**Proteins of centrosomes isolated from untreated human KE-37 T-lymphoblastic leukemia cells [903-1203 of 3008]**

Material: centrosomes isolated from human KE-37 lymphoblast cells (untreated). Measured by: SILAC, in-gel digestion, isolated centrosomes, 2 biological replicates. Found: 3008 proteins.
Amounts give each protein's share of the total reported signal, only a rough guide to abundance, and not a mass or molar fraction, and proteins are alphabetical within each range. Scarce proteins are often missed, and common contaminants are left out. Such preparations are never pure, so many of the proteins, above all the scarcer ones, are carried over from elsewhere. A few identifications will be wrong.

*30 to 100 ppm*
* AARSD1 – Alanyl-tRNA editing protein Aarsd1 — annotated in: cytoplasm
* ABCD3 – ATP-binding cassette sub-family D member 3 — annotated in: peroxisome
* ABCF2 – ATP-binding cassette sub-family F member 2
* ACAP1 – Arf-GAP with coiled-coil, ANK repeat and PH domain-containing protein 1 — annotated in: recycling endosome membrane
* ACOT13 – Acyl-coenzyme A thioesterase 13 — annotated in: cytoplasm and cytosol
* ACSL4 – Long-chain-fatty-acid--CoA ligase 4 — annotated in: mitochondrion and peroxisome
* ACTN4 – Alpha-actinin-4 — annotated in: nucleus and cytoplasm
* ACTR10 – Actin-related protein 10 — annotated in: cytoplasm and cytoskeleton
* ACTR1B – Beta-centractin — annotated in: cytoplasm and cytoskeleton
* ADA – Adenosine deaminase — annotated in: cell membrane and cell junction
* AK4 – Adenylate kinase 4, mitochondrial — annotated in: mitochondrion
* AKR1B1 – Aldo-keto reductase family 1 member B1 — annotated in: cytoplasm
* ALDH9A1 – 4-trimethylaminobutyraldehyde dehydrogenase — annotated in: cytoplasm and cytosol
* ALDOC – Fructose-bisphosphate aldolase C
* ALYREF – THO complex subunit 4 — annotated in: nucleus and cytoplasm
* ANLN – Anillin — annotated in: nucleus and cytoplasm
* ANP32A – Acidic leucine-rich nuclear phosphoprotein 32 family member A — annotated in: nucleus and cytoplasm
* AP2A1 – AP-2 complex subunit alpha-1 — annotated in: cell membrane and membrane
* AP2B1 – AP-2 complex subunit beta — annotated in: cell membrane and membrane
* AP2S1 – AP-2 complex subunit sigma — annotated in: cell membrane and membrane
* APOBEC3F – DNA dC->dU-editing enzyme APOBEC-3F — annotated in: cytoplasm and p-body
* ARHGAP1 – Rho GTPase-activating protein 1 — annotated in: cytoplasm
* ARHGAP17 – Rho GTPase-activating protein 17 — annotated in: membrane and cytoplasm
* ARHGEF6 – Rho guanine nucleotide exchange factor 6 — annotated in: cell projection and lamellipodium
* ARL6IP4 – ADP-ribosylation factor-like protein 6-interacting protein 4 — annotated in: nucleus and nucleolus
* ATP1A1/ATP1A3/ATP1A2 – Sodium/potassium-transporting ATPase subunit alpha-1 — annotated in: cell membrane and basolateral cell membrane
* ATP6V1C1 – V-type proton ATPase subunit C 1 — annotated in: cytoplasmic vesicle and secretory vesicle
* ATXN2L – Ataxin-2-like protein — annotated in: membrane and cytoplasm
* BAG6 – Large proline-rich protein BAG6 — annotated in: cytoplasm and cytosol
* BOLA2 – BolA-like protein 2 — annotated in: cytoplasm and nucleus
* BST2 – Bone marrow stromal antigen 2 — annotated in: Golgi and cell membrane
* BTBD10 – BTB/POZ domain-containing protein 10 — annotated in: nucleus and cytoplasm
* C1QBP – Complement component 1 Q subcomponent-binding protein, mitochondrial — annotated in: mitochondrion and nucleus
* CAP1 – Adenylyl cyclase-associated protein 1 — annotated in: cell membrane
* CAPN1 – Calpain-1 catalytic subunit — annotated in: cytoplasm and cell membrane
* CASP8 – Caspase-8 — annotated in: cytoplasm and nucleus
* CAT – Catalase — annotated in: peroxisome
* CBX3 – Chromobox protein homolog 3 — annotated in: nucleus
* CCDC112 – Coiled-coil domain-containing protein 112 — annotated in: cytoplasm and cytoskeleton
* CCDC18 – Coiled-coil domain-containing protein 18 — annotated in: cytoplasm and cytoskeleton
* CCDC34 – Coiled-coil domain-containing protein 34 — annotated in: cell projection and cilium
* CCDC88B – Coiled-coil domain-containing protein 88B — annotated in: membrane and cytoplasm
* CD5 – T-cell surface glycoprotein CD5 — annotated in: cell membrane
* CDC42 – Cell division control protein 42 homolog — annotated in: cell membrane and cytoplasm
* CDK6 – Cyclin-dependent kinase 6 — annotated in: cytoplasm and nucleus
* CEP97 – Centrosomal protein of 97 kDa — annotated in: cytoplasm and cytoskeleton
* CFAP410 – Cilia- and flagella-associated protein 410 — annotated in: mitochondrion and cytoplasm
* CHD4 – Chromodomain-helicase-DNA-binding protein 4 — annotated in: nucleus and cytoplasm
* CHMP2A – Charged multivesicular body protein 2a — annotated in: late endosome membrane and nucleus
* CHMP2B – Charged multivesicular body protein 2b — annotated in: cytoplasm and cytosol
* CHMP7 – Charged multivesicular body protein 7 — annotated in: cytoplasm and nucleus
* CKAP2 – Cytoskeleton-associated protein 2 — annotated in: cytoplasm and cytoskeleton
* CKAP2L – Cytoskeleton-associated protein 2-like — annotated in: cytoplasm and cytoskeleton
* CMPK1 – UMP-CMP kinase — annotated in: nucleus and cytoplasm
* COASY – Bifunctional coenzyme A synthase — annotated in: cytoplasm and mitochondrion
* COPS5 – COP9 signalosome complex subunit 5 — annotated in: cytoplasm and cytosol
* COPZ1 – Coatomer subunit zeta-1 — annotated in: cytoplasm and Golgi
* CPSF7 – Cleavage and polyadenylation specificity factor subunit 7 — annotated in: nucleus and cytoplasm
* CRKL – Crk-like protein
* CSNK1E – Casein kinase I isoform epsilon — annotated in: cytoplasm and nucleus
* CYB5R3 – NADH-cytochrome b5 reductase 3 — annotated in: endoplasmic reticulum and mitochondrion
* DCTN4 – Dynactin subunit 4 — annotated in: cytoplasm and cytoskeleton
* DLAT – Dihydrolipoyllysine-residue acetyltransferase component of pyruvate dehydrogenase complex, mitochondrial — annotated in: mitochondrion
* DNAJA3 – DnaJ homolog subfamily A member 3, mitochondrial — annotated in: mitochondrion and cytoplasm
* DNAJC11 – DnaJ homolog subfamily C member 11 — annotated in: mitochondrion
* DNAJC8 – DnaJ homolog subfamily C member 8 — annotated in: nucleus
* DNAJC9 – DnaJ homolog subfamily C member 9 — annotated in: nucleus and cytoplasm
* DOK2 – Docking protein 2
* DRG1 – Developmentally-regulated GTP-binding protein 1 — annotated in: nucleus and cytoplasm
* DRG2 – Developmentally-regulated GTP-binding protein 2 — annotated in: nucleus and cytoplasm
* DSTN – Destrin
* DTYMK – Thymidylate kinase
* DYNLRB1/DYNLRB2 – Dynein light chain roadblock-type 1 — annotated in: cytoplasm and cytoskeleton
* DYNLT1 – Dynein light chain Tctex-type 1 — annotated in: Golgi and cytoplasm
* EEF1E1 – Eukaryotic translation elongation factor 1 epsilon-1 — annotated in: cytoplasm and cytosol
* EFR3A – Protein EFR3 homolog A — annotated in: cell membrane and cytoplasm
* EHD3 – EH domain-containing protein 3 — annotated in: recycling endosome membrane and cell membrane
* EIF2AK2 – Interferon-induced, double-stranded RNA-activated protein kinase — annotated in: cytoplasm and nucleus
* EIF2B2 – Translation initiation factor eIF2B subunit beta — annotated in: cytoplasm and cytosol
* EIF2S2 – Eukaryotic translation initiation factor 2 subunit 2 — annotated in: cytoplasm and cytosol
* EIF3K – Eukaryotic translation initiation factor 3 subunit K — annotated in: nucleus and cytoplasm
* EIF3M – Eukaryotic translation initiation factor 3 subunit M — annotated in: cytoplasm
* EIF4E – Eukaryotic translation initiation factor 4E — annotated in: cytoplasm and p-body
* ELMO2 – Engulfment and cell motility protein 2 — annotated in: cytoplasm and cytosol
* ELOC – Elongin-C — annotated in: nucleus
* ERCC4 – DNA repair endonuclease XPF — annotated in: nucleus and chromosome
* ERH – Enhancer of rudimentary homolog — annotated in: nucleus
* ERLIN2 – Erlin-2 — annotated in: endoplasmic reticulum
* ERP44 – Endoplasmic reticulum resident protein 44 — annotated in: endoplasmic reticulum
* FAM133B – Protein FAM133B
* FAM162A – Protein FAM162A — annotated in: mitochondrion
* FAM168A – Protein FAM168A
* FLII – Protein flightless-1 homolog — annotated in: nucleus and cytoplasm
* FN1 – Fibronectin — annotated in: secreted and extracellular space
* FUBP1 – Far upstream element-binding protein 1 — annotated in: nucleus
* FUBP3 – Far upstream element-binding protein 3 — annotated in: nucleus
* FYN – Tyrosine-protein kinase Fyn — annotated in: cytoplasm and nucleus
* GANAB – Neutral alpha-glucosidase AB — annotated in: endoplasmic reticulum and Golgi
* GCLM – Glutamate--cysteine ligase regulatory subunit
* GET3 – ATPase GET3 — annotated in: cytoplasm and endoplasmic reticulum
* GLG1 – Golgi apparatus protein 1 — annotated in: Golgi and cytoplasm
* GLO1 – Lactoylglutathione lyase
* GLS – Glutaminase kidney isoform, mitochondrial — annotated in: mitochondrion and cytoplasm
* GNB2/GNB4 – Guanine nucleotide-binding protein G(I)/G(S)/G(T) subunit beta-2 — annotated in: cytoplasm and perinuclear region
* GNG2 – Guanine nucleotide-binding protein G(I)/G(S)/G(O) subunit gamma-2 — annotated in: cell membrane
* GNL1 – Guanine nucleotide-binding protein-like 1
* GRK2 – Beta-adrenergic receptor kinase 1 — annotated in: cytoplasm and cell membrane
* GRK6 – G protein-coupled receptor kinase 6 — annotated in: membrane
* GRWD1 – Glutamate-rich WD repeat-containing protein 1 — annotated in: nucleus and nucleolus
* GSDMD – Gasdermin-D — annotated in: cytoplasm and cytosol
* GSR – Glutathione reductase, mitochondrial — annotated in: mitochondrion and cytoplasm
* GTF2I – General transcription factor II-I — annotated in: cytoplasm and nucleus
* GTPBP4 – GTP-binding protein 4 — annotated in: nucleus and nucleolus
* GZMM – Granzyme M — annotated in: secreted and cytoplasmic granule
* H1-3 – Histone H1.3 — annotated in: nucleus and chromosome
* H2AZ2/H2AZ1 – Histone H2A.V — annotated in: nucleus and chromosome
* HDDC2 – 5'-deoxynucleotidase HDDC2
* HLA-B – HLA class I histocompatibility antigen, B alpha chain — annotated in: cell membrane and endoplasmic reticulum
* HMGB2 – High mobility group protein B2 — annotated in: nucleus and chromosome
* HMGCS1 – Hydroxymethylglutaryl-CoA synthase, cytoplasmic — annotated in: cytoplasm
* HNRNPUL1 – Heterogeneous nuclear ribonucleoprotein U-like protein 1 — annotated in: nucleus
* HOOK3 – Protein Hook homolog 3 — annotated in: cytoplasm and cytoskeleton
* HSPA14 – Heat shock 70 kDa protein 14 — annotated in: cytoplasm and cytosol
* IKBKB – Inhibitor of nuclear factor kappa-B kinase subunit beta — annotated in: cytoplasm and nucleus
* IKZF1 – DNA-binding protein Ikaros — annotated in: nucleus and cytoplasm
* INPP5D – Phosphatidylinositol 3,4,5-trisphosphate 5-phosphatase 1 — annotated in: cytoplasm and cell membrane
* IPO7 – Importin-7 — annotated in: cytoplasm and nucleus
* IQCB1 – IQ calmodulin-binding motif-containing protein 1 — annotated in: cytoplasm and cytoskeleton
* IRAK1BP1 – Interleukin-1 receptor-associated kinase 1-binding protein 1 — annotated in: cytoplasm and nucleus
* ITGB2 – Integrin beta-2 — annotated in: cell membrane and membrane raft
* KHDRBS1 – KH domain-containing, RNA-binding, signal transduction-associated protein 1 — annotated in: nucleus and cytoplasm
* KIAA0586 – Protein TALPID3 — annotated in: cytoplasm and cytoskeleton
* KIF11 – Kinesin-like protein KIF11 — annotated in: cytoplasm and cytoskeleton
* KPNA3 – Importin subunit alpha-4 — annotated in: cytoplasm and nucleus
* KTN1 – Kinectin — annotated in: endoplasmic reticulum
* LAMP1 – Lysosome-associated membrane glycoprotein 1 — annotated in: lysosome and endosome membrane
* LANCL1 – Glutathione S-transferase LANCL1 — annotated in: cytoplasm and cell membrane
* LARP1 – La-related protein 1 — annotated in: cytoplasm and cytoplasmic granule
* LEMD2 – LEM domain-containing protein 2 — annotated in: nucleus and cytoplasm
* LIMA1 – LIM domain and actin-binding protein 1 — annotated in: cytoplasm and cell junction
* LMAN1 – Protein ERGIC-53 — annotated in: endoplasmic reticulum and Golgi
* LMAN2 – Vesicular integral-membrane protein VIP36 — annotated in: endoplasmic reticulum and Golgi
* LNPEP – Leucyl-cystinyl aminopeptidase — annotated in: cell membrane and secreted
* LONP1 – Lon protease homolog, mitochondrial — annotated in: mitochondrion
* LRBA – Lipopolysaccharide-responsive and beige-like anchor protein — annotated in: cell membrane and endoplasmic reticulum
* LRRC59 – Leucine-rich repeat-containing protein 59 — annotated in: microsome membrane and endoplasmic reticulum
* LYPLA1 – Acyl-protein thioesterase 1 — annotated in: cytoplasm and cell membrane
* LYPLA2 – Acyl-protein thioesterase 2 — annotated in: cytoplasm
* LYZ – Lysozyme C — annotated in: secreted
* MAD2L1 – Mitotic spindle assembly checkpoint protein MAD2A — annotated in: nucleus and chromosome
* MAP2K3 – Dual specificity mitogen-activated protein kinase kinase 3
* MAPK14 – Mitogen-activated protein kinase 14 — annotated in: cytoplasm and nucleus
* MARK2 – Serine/threonine-protein kinase MARK2 — annotated in: cell membrane and cytoplasm
* MED4 – Mediator of RNA polymerase II transcription subunit 4 — annotated in: nucleus
* MIF – Macrophage migration inhibitory factor — annotated in: secreted and cytoplasm
* MOB1A/MOB1B – MOB kinase activator 1A
* MOV10 – Helicase MOV-10 — annotated in: cytoplasm and p-body
* MPC1 – Mitochondrial pyruvate carrier 1 — annotated in: mitochondrion
* MPC2 – Mitochondrial pyruvate carrier 2 — annotated in: mitochondrion
* MRE11 – Double-strand break repair protein MRE11 — annotated in: nucleus and chromosome
* MRFAP1 – MORF4 family-associated protein 1 — annotated in: nucleus and cytoplasm
* MRPS5 – Small ribosomal subunit protein uS5m — annotated in: mitochondrion
* MSH2 – DNA mismatch repair protein Msh2 — annotated in: nucleus and chromosome
* MTHFD1L – Monofunctional C1-tetrahydrofolate synthase, mitochondrial — annotated in: mitochondrion
* MTPN – Myotrophin — annotated in: cytoplasm and nucleus
* MTX2 – Metaxin-2 — annotated in: mitochondrion
* MYO9B – Unconventional myosin-IXb — annotated in: cytoplasm and cell cortex
* NAMPT – Nicotinamide phosphoribosyltransferase — annotated in: nucleus and cytoplasm
* NAPA – Alpha-soluble NSF attachment protein — annotated in: cell membrane
* NARS1 – Asparagine--tRNA ligase, cytoplasmic — annotated in: cytoplasm
* NCKAP1L – Nck-associated protein 1-like — annotated in: cell membrane and cytoplasm
* NDUFA10 – NADH dehydrogenase [ubiquinone] 1 alpha subcomplex subunit 10, mitochondrial — annotated in: mitochondrion
* NDUFA13 – NADH dehydrogenase [ubiquinone] 1 alpha subcomplex subunit 13 — annotated in: mitochondrion and nucleus
* NDUFA6 – NADH dehydrogenase [ubiquinone] 1 alpha subcomplex subunit 6 — annotated in: mitochondrion
* NDUFB4 – NADH dehydrogenase [ubiquinone] 1 beta subcomplex subunit 4 — annotated in: mitochondrion
* NDUFS1 – NADH-ubiquinone oxidoreductase 75 kDa subunit, mitochondrial — annotated in: mitochondrion
* NEK7 – Serine/threonine-protein kinase Nek7 — annotated in: nucleus and cytoplasm
* NFKB2 – Nuclear factor NF-kappa-B p100 subunit — annotated in: nucleus and cytoplasm
* NHERF1 – Na(+)/H(+) exchange regulatory cofactor NHE-RF1 — annotated in: cytoplasm and apical cell membrane
* NPEPPS – Puromycin-sensitive aminopeptidase — annotated in: cytoplasm and cytosol
* NSUN2 – RNA cytosine C(5)-methyltransferase NSUN2 — annotated in: nucleus and nucleolus
* NTPCR – Cancer-related nucleoside-triphosphatase
* NUBP2 – Cytosolic Fe-S cluster assembly factor NUBP2 — annotated in: nucleus and cytoplasm
* NUP54 – Nucleoporin p54 — annotated in: nucleus and nuclear pore complex
* NUP62 – Nuclear pore glycoprotein p62 — annotated in: nucleus and nuclear pore complex
* NUP88 – Nuclear pore complex protein Nup88 — annotated in: nucleus and nuclear pore complex
* OCIAD1 – OCIA domain-containing protein 1 — annotated in: endosome
* ODF2L – Protein BCAP — annotated in: cytoplasm and cytoskeleton
* OPA1 – Dynamin-like GTPase OPA1, mitochondrial — annotated in: mitochondrion
* OSTF1 – Osteoclast-stimulating factor 1 — annotated in: cytoplasm
* OXCT1 – Succinyl-CoA:3-ketoacid coenzyme A transferase 1, mitochondrial — annotated in: mitochondrion
* PARK7 – Parkinson disease protein 7 — annotated in: cell membrane and cytoplasm
* PDE4DIP – Myomegalin — annotated in: Golgi and cytoplasm
* PDHA1 – Pyruvate dehydrogenase E1 component subunit alpha, somatic form, mitochondrial — annotated in: mitochondrion
* PELO – Protein pelota homolog — annotated in: cytoplasm
* PHKA1 – Phosphorylase b kinase regulatory subunit alpha, skeletal muscle isoform — annotated in: cell membrane
* PLCG1 – 1-phosphatidylinositol 4,5-bisphosphate phosphodiesterase gamma-1 — annotated in: cell projection and lamellipodium
* PLEC – Plectin — annotated in: cytoplasm and cytoskeleton
* PLEKHA2 – Pleckstrin homology domain-containing family A member 2 — annotated in: cytoplasm and cell membrane
* PNPO – Pyridoxine-5'-phosphate oxidase
* POLR2B – DNA-directed RNA polymerase II subunit RPB2 — annotated in: nucleus
* POLR2H – DNA-directed RNA polymerases I, II, and III subunit RPABC3 — annotated in: nucleus and nucleolus
* PPCS – Phosphopantothenate--cysteine ligase
* PPIE – Peptidyl-prolyl cis-trans isomerase E — annotated in: nucleus
* PPP1CC – Serine/threonine-protein phosphatase PP1-gamma catalytic subunit — annotated in: cytoplasm and nucleus
* PPP1R9B – Neurabin-2 — annotated in: cytoplasm and cytoskeleton
* PPP2R2A – Serine/threonine-protein phosphatase 2A 55 kDa regulatory subunit B alpha isoform
* PRDX3 – Thioredoxin-dependent peroxide reductase, mitochondrial — annotated in: mitochondrion and cytoplasm
* PRDX5 – Peroxiredoxin-5, mitochondrial — annotated in: mitochondrion and cytoplasm
* PTBP3 – Polypyrimidine tract-binding protein 3
* PTGES2 – Prostaglandin E synthase 2 — annotated in: Golgi and cytoplasm
* PTGES3 – Prostaglandin E synthase 3 — annotated in: cytoplasm
* PTP4A2 – Protein tyrosine phosphatase type IVA 2 — annotated in: cell membrane and early endosome
* PYCR1 – Pyrroline-5-carboxylate reductase 1, mitochondrial — annotated in: mitochondrion
* PYCR2 – Pyrroline-5-carboxylate reductase 2 — annotated in: cytoplasm and mitochondrion
* PYGL – Glycogen phosphorylase, liver form — annotated in: cytoplasm and cytosol
* RAB18 – Ras-related protein Rab-18 — annotated in: endoplasmic reticulum and Golgi
* RAB1A – Ras-related protein Rab-1A — annotated in: Golgi and endoplasmic reticulum
* RANBP2 – E3 SUMO-protein ligase RanBP2 — annotated in: nucleus and nuclear pore complex
* RBM4/RBM4B – RNA-binding protein 4 — annotated in: nucleus and nucleolus
* RELA – Transcription factor p65 — annotated in: nucleus and cytoplasm
* RFC4 – Replication factor C subunit 4 — annotated in: nucleus
* RFC5 – Replication factor C subunit 5 — annotated in: nucleus
* RGS14 – Regulator of G-protein signaling 14 — annotated in: nucleus and pml body
* RHOG – Rho-related GTP-binding protein RhoG — annotated in: cell membrane
* RNH1 – Ribonuclease inhibitor — annotated in: cytoplasm and nucleus
* RPA1 – Replication protein A 70 kDa DNA-binding subunit — annotated in: nucleus and pml body
* RPGRIP1L – Protein fantom — annotated in: cytoplasm and cytoskeleton
* RPL37 – Large ribosomal subunit protein eL37 — annotated in: cytoplasm
* RPS21 – Small ribosomal subunit protein eS21 — annotated in: cytoplasm and cytosol
* RPS27L – Ribosomal protein eS27-like
* RRM1 – Ribonucleoside-diphosphate reductase large subunit — annotated in: cytoplasm
* RSL1D1 – Ribosomal L1 domain-containing protein 1 — annotated in: nucleus and nucleolus
* SACS – Sacsin — annotated in: cytoplasm
* SCYL2 – SCY1-like protein 2 — annotated in: cytoplasmic vesicle and clathrin-coated vesicle
* SEC11A – Signal peptidase complex catalytic subunit SEC11A — annotated in: endoplasmic reticulum
* SEC23B – Protein transport protein Sec23B — annotated in: cytoplasmic vesicle and copii-coated vesicle membrane
* SF3B6 – Splicing factor 3B subunit 6 — annotated in: nucleus
* SGTA – Small glutamine-rich tetratricopeptide repeat-containing protein alpha — annotated in: cytoplasm and nucleus
* SH3GLB2 – Endophilin-B2 — annotated in: cytoplasm
* SKAP1 – Src kinase-associated phosphoprotein 1 — annotated in: cytoplasm and nucleus
* SKP1 – S-phase kinase-associated protein 1
* SLC3A2 – Amino acid transporter heavy chain SLC3A2 — annotated in: apical cell membrane and cell membrane
* SLFN5 – Schlafen family member 5
* SMARCA5 – SWI/SNF-related matrix-associated actin-dependent regulator of chromatin subfamily A member 5 — annotated in: nucleus and chromosome
* SNAP29 – Synaptosomal-associated protein 29 — annotated in: cytoplasm and Golgi
* SNRNP70 – U1 small nuclear ribonucleoprotein 70 kDa — annotated in: nucleus and nucleoplasm
* SNRPE – Small nuclear ribonucleoprotein E — annotated in: cytoplasm and cytosol
* SNX17 – Sorting nexin-17 — annotated in: cytoplasm and early endosome
* SNX2 – Sorting nexin-2 — annotated in: early endosome membrane and cell projection
* SON – Protein SON — annotated in: nucleus
* SPN – Leukosialin — annotated in: membrane and cell projection
* SRP14 – Signal recognition particle 14 kDa protein — annotated in: cytoplasm
* SRP68 – Signal recognition particle subunit SRP68 — annotated in: cytoplasm and nucleus
* SRRM2 – Serine/arginine repetitive matrix protein 2 — annotated in: nucleus
* SRSF10 – Serine/arginine-rich splicing factor 10 — annotated in: nucleus and cytoplasm
* SRSF9 – Serine/arginine-rich splicing factor 9 — annotated in: nucleus
* SSB – Lupus La protein — annotated in: nucleus
* SSNA1 – Microtubule nucleation factor SSNA1 — annotated in: nucleus and cytoplasm
* SSR1 – Translocon-associated protein subunit alpha — annotated in: endoplasmic reticulum
* SSR4 – Translocon-associated protein subunit delta — annotated in: endoplasmic reticulum
* STAT3 – Signal transducer and activator of transcription 3 — annotated in: cytoplasm and nucleus
* STAU2 – Double-stranded RNA-binding protein Staufen homolog 2 — annotated in: cytoplasm and nucleus
* STX4 – Syntaxin-4 — annotated in: cell membrane and cell projection
* SUCLA2 – Succinate--CoA ligase [ADP-forming] subunit beta, mitochondrial — annotated in: mitochondrion
* SUPT16H – FACT complex subunit SPT16 — annotated in: nucleus and chromosome
* SYNE1 – Nesprin-1 — annotated in: nucleus and cytoplasm
* TBCB – Tubulin-folding cofactor B — annotated in: cytoplasm and cytoskeleton
* TBRG4 – FAST kinase domain-containing protein 4 — annotated in: mitochondrion
* TFRC – Transferrin receptor protein 1 — annotated in: cell membrane and melanosome
* THBS1 – Thrombospondin-1 — annotated in: secreted and cell surface
* THEMIS – Protein THEMIS — annotated in: cytoplasm and nucleus
* TIMM50 – Mitochondrial import inner membrane translocase subunit TIM50 — annotated in: mitochondrion and nucleus
* TMED10 – Transmembrane emp24 domain-containing protein 10 — annotated in: endoplasmic reticulum and Golgi
* TMOD3 – Tropomodulin-3 — annotated in: cytoplasm and cytoskeleton
* TRA2B – Transformer-2 protein homolog beta — annotated in: nucleus
* TRAPPC3 – Trafficking protein particle complex subunit 3 — annotated in: Golgi and endoplasmic reticulum
* TRAPPC4 – Trafficking protein particle complex subunit 4 — annotated in: postsynaptic cell membrane and Golgi
* TRIM25 – E3 ubiquitin/ISG15 ligase TRIM25 — annotated in: cytoplasm and stress granule
* TRIM26 – Tripartite motif-containing protein 26 — annotated in: cytoplasm and nucleus
* TUBA1A/TUBA3D/TUBA3C/… – Tubulin alpha-1A chain — annotated in: cytoplasm and cytoskeleton
* TXN – Thioredoxin — annotated in: nucleus and cytoplasm
* TYMS – Thymidylate synthase — annotated in: nucleus and cytoplasm
* UBR4 – E3 ubiquitin-protein ligase UBR4 — annotated in: cytoplasm and cytoskeleton
* UBTF – Nucleolar transcription factor 1 — annotated in: nucleus and nucleolus
* UCK2 – Uridine-cytidine kinase 2
* UFL1 – E3 UFM1-protein ligase 1 — annotated in: endoplasmic reticulum and cytoplasm
* UGP2 – UTP--glucose-1-phosphate uridylyltransferase — annotated in: cytoplasm
* USP11 – Ubiquitin carboxyl-terminal hydrolase 11 — annotated in: nucleus and cytoplasm
* USP14 – Ubiquitin carboxyl-terminal hydrolase 14 — annotated in: cytoplasm and cell membrane
* USP7 – Ubiquitin carboxyl-terminal hydrolase 7 — annotated in: nucleus and cytoplasm
* VAPA – Vesicle-associated membrane protein-associated protein A — annotated in: endoplasmic reticulum and cell membrane
* VAT1 – Synaptic vesicle membrane protein VAT-1 homolog — annotated in: cytoplasm and mitochondrion
* VPS29 – Vacuolar protein sorting-associated protein 29 — annotated in: cytoplasm and membrane
* VPS52 – Vacuolar protein sorting-associated protein 52 homolog — annotated in: Golgi and endosome membrane
* WAS – Actin nucleation-promoting factor WAS — annotated in: cytoplasm and cytoskeleton
* WDR18 – WD repeat-containing protein 18 — annotated in: nucleus and nucleolus
* WDR82 – WD repeat-containing protein 82 — annotated in: nucleus and chromosome
* XPNPEP1 – Xaa-Pro aminopeptidase 1 — annotated in: cytoplasm and cytosol
* YTHDF2 – YTH domain-containing family protein 2 — annotated in: cytoplasm and cytosol
* ZC3HAV1L – Zinc finger CCCH-type antiviral protein 1-like